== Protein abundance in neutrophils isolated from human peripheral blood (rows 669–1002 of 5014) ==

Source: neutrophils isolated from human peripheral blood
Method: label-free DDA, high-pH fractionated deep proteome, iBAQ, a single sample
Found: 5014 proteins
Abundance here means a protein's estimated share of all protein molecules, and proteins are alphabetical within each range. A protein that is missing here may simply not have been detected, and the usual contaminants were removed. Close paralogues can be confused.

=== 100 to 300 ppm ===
ADD3, Gamma-adducin
ALAD, Delta-aminolevulinic acid dehydratase
ALDH2, Aldehyde dehydrogenase, mitochondrial
AP1B1, AP-1 complex subunit beta-1
AP3S1, AP-3 complex subunit sigma-1
ARF5, ADP-ribosylation factor 5
ARHGAP4, Rho GTPase-activating protein 4
ARHGEF1, Rho guanine nucleotide exchange factor 1
ATG3, Ubiquitin-like-conjugating enzyme ATG3
CA2, Carbonic anhydrase 2
CAND1, Cullin-associated NEDD8-dissociated protein 1
CCT7, T-complex protein 1 subunit eta
CDK5, Cyclin-dependent kinase 5
CLTB, Clathrin light chain B
CNDP2, Cytosolic non-specific dipeptidase
COMT, Catechol O-methyltransferase
COPB1, Coatomer subunit beta
CTBS, Di-N-acetylchitobiase
CTSA, Lysosomal protective protein
CYFIP2, Cytoplasmic FMR1-interacting protein 2
CYP4F3, Cytochrome P450 4F3
DHX9, ATP-dependent RNA helicase A
DYNLRB1, Dynein light chain roadblock-type 1
EIF6, Eukaryotic translation initiation factor 6
GPSM3, G-protein-signaling modulator 3
GSS, Glutathione synthetase
HEXB, Beta-hexosaminidase subunit beta
HNRNPA3, Heterogeneous nuclear ribonucleoprotein A3
HNRNPUL2, Heterogeneous nuclear ribonucleoprotein U-like protein 2
ILF2, Interleukin enhancer-binding factor 2
LMNB2, Lamin-B2
LXN, Latexin
MAGOH/MAGOHB, Protein mago nashi homolog
MANF, Mesencephalic astrocyte-derived neurotrophic factor
MAP2K1, Dual specificity mitogen-activated protein kinase kinase 1
MAP2K2, Dual specificity mitogen-activated protein kinase kinase 2
MAP2K3, Dual specificity mitogen-activated protein kinase kinase 3
NIT2, Omega-amidase NIT2
NLRC4, NLR family CARD domain-containing protein 4
NT5C2, Cytosolic purine 5'-nucleotidase
PABPN1/BCL2L2, Polyadenylate-binding protein 2
PACSIN2, Protein kinase C and casein kinase substrate in neurons protein 2
PAXX, Protein PAXX
PDCD6, Programmed cell death protein 6
PFDN4, Prefoldin subunit 4
PHB2, Prohibitin-2
PLCG2, 1-phosphatidylinositol 4,5-bisphosphate phosphodiesterase gamma-2
PPP2CA, Serine/threonine-protein phosphatase 2A catalytic subunit alpha isoform
PPP3CA, Protein phosphatase 3 catalytic subunit alpha
PSMC4, 26S proteasome regulatory subunit 6B
PSMC5, 26S proteasome regulatory subunit 8
QSOX1, Sulfhydryl oxidase 1
RAB32, Ras-related protein Rab-32
RPL18A, Large ribosomal subunit protein eL20
RPL4, Large ribosomal subunit protein uL4
RPL5, Large ribosomal subunit protein uL18
RPL7A, Large ribosomal subunit protein eL8
RPS13, Small ribosomal subunit protein uS15
RPS19, Small ribosomal subunit protein eS19
RPS25, Small ribosomal subunit protein eS25
RTN4, Reticulon-4
SKP1, S-phase kinase-associated protein 1
SNRPA, U1 small nuclear ribonucleoprotein A
SNRPG/SNRPGP15, Small nuclear ribonucleoprotein G
SVIP, Small VCP/p97-interacting protein
SYK, Tyrosine-protein kinase SYK
TRBC2, T cell receptor beta constant 2
TXNL1, Thioredoxin-like protein 1
VDAC2, Non-selective voltage-gated ion channel VDAC2
VPS26A, Vacuolar protein sorting-associated protein 26A
YKT6, Synaptobrevin homolog YKT6

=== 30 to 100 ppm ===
ABHD14B, Putative protein-lysine deacylase ABHD14B
ACAA1, 3-ketoacyl-CoA thiolase, peroxisomal
ACAA2, 3-ketoacyl-CoA thiolase, mitochondrial
ACADVL, Very long-chain specific acyl-CoA dehydrogenase, mitochondrial
ACAT2, Acetyl-CoA acetyltransferase, cytosolic
ACO2, Aconitate hydratase, mitochondrial
ACOX1, Peroxisomal acyl-coenzyme A oxidase 1
ADD1, Alpha-adducin
ADISSP, Adipose-secreted signaling protein
ADK, Adenosine kinase
AGA, N(4)-(beta-N-acetylglucosaminyl)-L-asparaginase
AGTRAP, Type-1 angiotensin II receptor-associated protein
AKR7A2, Aflatoxin B1 aldehyde reductase member 2
ALDH9A1, 4-trimethylaminobutyraldehyde dehydrogenase
ANKRD44, Serine/threonine-protein phosphatase 6 regulatory ankyrin repeat subunit B
AP1M1, AP-1 complex subunit mu-1
APBB1IP, Amyloid beta A4 precursor protein-binding family B member 1-interacting protein
APOE, Apolipoprotein E
ARHGAP9, Rho GTPase-activating protein 9
ARHGEF6, Rho guanine nucleotide exchange factor 6
ARMCX3, Armadillo repeat-containing X-linked protein 3
ASL, Argininosuccinate lyase
ATG7, Ubiquitin-like modifier-activating enzyme ATG7
ATP1B3, Sodium/potassium-transporting ATPase subunit beta-3
ATP5F1C, ATP synthase F(1) complex subunit gamma, mitochondrial
ATP5MG, ATP synthase F(0) complex subunit g, mitochondrial
ATP6V1F, V-type proton ATPase subunit F
BOLA2, BolA-like protein 2
BRK1, Protein BRICK1
BROX, BRO1 domain-containing protein BROX
BSG, Basigin
BTF3L4, Transcription factor BTF3 homolog 4
C11orf54, Ester hydrolase C11orf54
C1QBP, Complement component 1 Q subcomponent-binding protein, mitochondrial
CA1, Carbonic anhydrase 1
CA4, Carbonic anhydrase 4
CARHSP1, Calcium-regulated heat-stable protein 1
CASP1, Caspase-1
CAST, Calpastatin
CBFB, Core-binding factor subunit beta
CBR1, Carbonyl reductase [NADPH] 1
CBX1, Chromobox protein homolog 1
CD177, CD177 antigen
CFP, Properdin
CKAP4, Cytoskeleton-associated protein 4
COMMD3, COMM domain-containing protein 3
COPA, Coatomer subunit alpha
COPE, Coatomer subunit epsilon
COX5A, Cytochrome c oxidase subunit 5A, mitochondrial
CPNE2, Copine-2
CSE1L, Exportin-2
CSK, Tyrosine-protein kinase CSK
CTSD, Cathepsin D
CTSH, Pro-cathepsin H
CYB5B, Cytochrome b5 type B
CYBC1, Cytochrome b-245 chaperone 1
DAD1, Dolichyl-diphosphooligosaccharide--protein glycosyltransferase subunit DAD1
DARS1, Aspartate--tRNA ligase, cytoplasmic
DCPS, m7GpppX diphosphatase
DDOST, Dolichyl-diphosphooligosaccharide--protein glycosyltransferase 48 kDa subunit
DDX1, ATP-dependent RNA helicase DDX1
DEF6, Differentially expressed in FDCP 6 homolog
DEK, Protein DEK
DIAPH1, Protein diaphanous homolog 1
DLD, Dihydrolipoyl dehydrogenase, mitochondrial
DNAJB11, DnaJ homolog subfamily B member 11
DNAJC13, DnaJ homolog subfamily C member 13
DNAJC9, DnaJ homolog subfamily C member 9
DOCK2, Dedicator of cytokinesis protein 2
DOK3, Docking protein 3
DPYSL2, Dihydropyrimidinase-related protein 2
DYNC1H1, Cytoplasmic dynein 1 heavy chain 1
DYNC1I2, Cytoplasmic dynein 1 intermediate chain 2
ECH1, Delta(3,5)-Delta(2,4)-dienoyl-CoA isomerase, mitochondrial
EIF2S1, Eukaryotic translation initiation factor 2 subunit 1
ENOPH1, Enolase-phosphatase E1
ETFA, Electron transfer flavoprotein subunit alpha, mitochondrial
FGD3, FYVE, RhoGEF and PH domain-containing protein 3
FH, Fumarate hydratase, mitochondrial
FLII, Protein flightless-1 homolog
FN3KRP, Ketosamine-3-kinase
FYB1, FYN-binding protein 1
GALNS, N-acetylgalactosamine-6-sulfatase
GDI1, Rab GDP dissociation inhibitor alpha
GGCT, Gamma-glutamylcyclotransferase
GMIP, GEM-interacting protein
GMPPA, Mannose-1-phosphate guanylyltransferase regulatory subunit alpha
GMPPB, Mannose-1-phosphate guanylyltransferase catalytic subunit beta
GNA13, Guanine nucleotide-binding protein subunit alpha-13
GNAI3, Guanine nucleotide-binding protein G(i) subunit alpha-3
GNAQ, Guanine nucleotide-binding protein G(q) subunit alpha
GNB4, Guanine nucleotide-binding protein subunit beta-4
GNG7, Guanine nucleotide-binding protein G(I)/G(S)/G(O) subunit gamma-7
GNPDA1, Glucosamine-6-phosphate deaminase 1
GOT1, Aspartate aminotransferase, cytoplasmic
GPD2, Glycerol-3-phosphate dehydrogenase, mitochondrial
GPX1, Glutathione peroxidase 1
GPX4, Phospholipid hydroperoxide glutathione peroxidase GPX4
GRK2, Beta-adrenergic receptor kinase 1
GRK6, G protein-coupled receptor kinase 6
GSDMD, Gasdermin-D
GSTM2, Glutathione S-transferase Mu 2
GUSB, Beta-glucuronidase
H1-2, Histone H1.2
HADH, Hydroxyacyl-coenzyme A dehydrogenase, mitochondrial
HCK, Tyrosine-protein kinase HCK
HDHD2, Haloacid dehalogenase-like hydrolase domain-containing protein 2
HEBP1, Heme-binding protein 1
HINT3, Adenosine 5'-monophosphoramidase HINT3
HK1, Hexokinase-1
HNRNPAB, Heterogeneous nuclear ribonucleoprotein A/B
HNRNPF, Heterogeneous nuclear ribonucleoprotein F
HNRNPM, Heterogeneous nuclear ribonucleoprotein M
HNRNPR, Heterogeneous nuclear ribonucleoprotein R
HNRNPUL1, Heterogeneous nuclear ribonucleoprotein U-like protein 1
HSD17B10, 3-hydroxyacyl-CoA dehydrogenase type-2
HSPA4, Heat shock 70 kDa protein 4
HSPA9, Stress-70 protein, mitochondrial
IFI35, Interferon-induced 35 kDa protein
IL18, Interleukin-18
ILF3, Interleukin enhancer-binding factor 3
ILK, Scaffold protein ILK
IMPDH1, Inosine-5'-monophosphate dehydrogenase 1
INPP5D, Phosphatidylinositol 3,4,5-trisphosphate 5-phosphatase 1
IST1, IST1 homolog
ITGB5, Integrin beta-5
KCNAB2, Voltage-gated potassium channel subunit beta-2
KHDRBS1, KH domain-containing, RNA-binding, signal transduction-associated protein 1
KHSRP, Far upstream element-binding protein 2
KIF5B, Kinesin-1 heavy chain
LMAN1, Protein ERGIC-53
LNPK, Endoplasmic reticulum junction formation protein lunapark
LUC7L2, Putative RNA-binding protein Luc7-like 2
LYN, Tyrosine-protein kinase Lyn
MAN2B1, Lysosomal alpha-mannosidase
MAPKAPK3, MAP kinase-activated protein kinase 3
MESD, LRP chaperone MESD
MGAM, Maltase-glucoamylase
MGLL, Monoglyceride lipase
MOB1A/MOB1B, MOB kinase activator 1A
MOB4, MOB-like protein phocein
NANS, N-acetylneuraminate-9-phosphate synthase
NCL, Nucleolin
NDC80, Kinetochore protein NDC80 homolog
NDUFA5, NADH dehydrogenase [ubiquinone] 1 alpha subcomplex subunit 5
NDUFAB1, Acyl carrier protein, mitochondrial
NIBAN1, Protein Niban 1
NMI, N-myc-interactor
NNT, NAD(P) transhydrogenase, mitochondrial
NUCB2, Nucleobindin-2
NUDT21, Cleavage and polyadenylation specificity factor subunit 5
NUP62, Nuclear pore glycoprotein p62
ORM2, Alpha-1-acid glycoprotein 2
OTULINL, Inactive ubiquitin thioesterase OTULINL
PABPC1/PABPC3, Polyadenylate-binding protein 1
PAFAH1B1, Platelet-activating factor acetylhydrolase IB subunit beta
PAICS, Bifunctional phosphoribosylaminoimidazole carboxylase/phosphoribosylaminoimidazole succinocarboxamide synthetase
PDIA4, Protein disulfide-isomerase A4
PEF1, Peflin
PGRMC2, Membrane-associated progesterone receptor component 2
PICALM, Phosphatidylinositol-binding clathrin assembly protein
PLBD1, Phospholipase B-like 1
PLEKHO2, Pleckstrin homology domain-containing family O member 2
PLSCR1, Phospholipid scramblase 1
PPM1A, Protein phosphatase 1A
PPM1B, Protein phosphatase 1B
PPP1CB, Serine/threonine-protein phosphatase PP1-beta catalytic subunit
PPP2R5A, Serine/threonine-protein phosphatase 2A 56 kDa regulatory subunit alpha isoform
PPP6R1, Serine/threonine-protein phosphatase 6 regulatory subunit 1
PRPS1, Ribose-phosphate pyrophosphokinase 1
PSMA2, Proteasome subunit alpha type-2
PSMB4, Proteasome subunit beta type-4
PSMC2, 26S proteasome regulatory subunit 7
PSMC3, 26S proteasome regulatory subunit 6A
PSMD1, 26S proteasome non-ATPase regulatory subunit 1
PSMD13, 26S proteasome non-ATPase regulatory subunit 13
PSMD2, 26S proteasome non-ATPase regulatory subunit 2
PSTPIP1, Proline-serine-threonine phosphatase-interacting protein 1
PTRHD1, Putative peptidyl-tRNA hydrolase PTRHD1
RAB18, Ras-related protein Rab-18
RAB1A, Ras-related protein Rab-1A
RAB33B, Ras-related protein Rab-33B
RAB35, Ras-related protein Rab-35
RAB44, Ras-related protein Rab-44
RARS1, Arginine--tRNA ligase, cytoplasmic
RBBP4, Histone-binding protein RBBP4
RER1, Protein RER1
RGS19, Regulator of G-protein signaling 19
ROCK1, Rho-associated protein kinase 1
RPA3, Replication protein A 14 kDa subunit
RPL10, Ribosomal protein L10
RPL10A, Large ribosomal subunit protein uL1
RPL12, Large ribosomal subunit protein uL11
RPL13, Large ribosomal subunit protein eL13
RPL14, Large ribosomal subunit protein eL14
RPL17, Large ribosomal subunit protein uL22
RPL3, Large ribosomal subunit protein uL3
RPL36AL, Ribosomal protein eL42-like
RPL6, Large ribosomal subunit protein eL6
RPL8, Large ribosomal subunit protein uL2
RPS2, Small ribosomal subunit protein uS5
RPS24, Small ribosomal subunit protein eS24
RPS27L, Ribosomal protein eS27-like
RPS28, Small ribosomal subunit protein eS28
RPS3A, Small ribosomal subunit protein eS1
RPS9, Small ribosomal subunit protein uS4
RPSA, Small ribosomal subunit protein uS2
RTCB, RNA-splicing ligase RtcB homolog
RTRAF, RNA transcription, translation and transport factor protein
RUVBL1, RuvB-like 1
RUVBL2, RuvB-like 2
SACM1L, Phosphatidylinositol-3-phosphatase SAC1
SARS1, Serine--tRNA ligase, cytoplasmic
SCP2, Sterol carrier protein 2
SEPTIN5, Septin-5
SEPTIN9, Septin-9
SERPINB6, Serpin B6
SERPINB8, Serpin B8
SKAP2, Src kinase-associated phosphoprotein 2
SLC44A2, Choline transporter-like protein 2
SMC1A, Structural maintenance of chromosomes protein 1A
SMC3, Structural maintenance of chromosomes protein 3
SNAP23, Synaptosomal-associated protein 23
SNRNP70, U1 small nuclear ribonucleoprotein 70 kDa
SNRPA1, U2 small nuclear ribonucleoprotein A'
SNX27, Sorting nexin-27
SNX3, Sorting nexin-3
STAT5A, Signal transducer and activator of transcription 5A
STK10, Serine/threonine-protein kinase 10
SULT1B1, Sulfotransferase 1B1
SYNCRIP, Heterogeneous nuclear ribonucleoprotein Q
SYPL1, Synaptophysin-like protein 1
TBCB, Tubulin-folding cofactor B
TCF20, Transcription factor 20
TCIRG1, V-type proton ATPase 116 kDa subunit a 3
TKFC, Triokinase/FMN cyclase
TMBIM6, Bax inhibitor 1
TMCO1, Calcium load-activated calcium channel
TMED5, Transmembrane emp24 domain-containing protein 5
TMED9, Transmembrane emp24 domain-containing protein 9
TMEM205, Transmembrane protein 205
TOM1, Target of Myb1 membrane trafficking protein
TPM1, Tropomyosin 1
TSG101, Tumor susceptibility gene 101 protein
TSPAN14, Tetraspanin-14
TXNDC12, Thioredoxin domain-containing protein 12
TXNRD1, Thioredoxin reductase 1, cytoplasmic
UBL5, Ubiquitin-like protein 5
UGGT1, UDP-glucose:glycoprotein glucosyltransferase 1
UQCRC1, Cytochrome b-c1 complex subunit 1, mitochondrial
UQCRC2, Cytochrome b-c1 complex subunit 2, mitochondrial
USO1, General vesicular transport factor p115
USP5, Ubiquitin carboxyl-terminal hydrolase 5
VAMP7, Vesicle-associated membrane protein 7
VAPA, Vesicle-associated membrane protein-associated protein A
VDAC1, Non-selective voltage-gated ion channel VDAC1
VDAC3, Non-selective voltage-gated ion channel VDAC3
VNN1, Pantetheinase
VRK1, Serine/threonine-protein kinase VRK1
VSIR, V-type immunoglobulin domain-containing suppressor of T-cell activation
WASF2, Actin-binding protein WASF2
XPO1, Exportin-1
YARS1, Tyrosine--tRNA ligase, cytoplasmic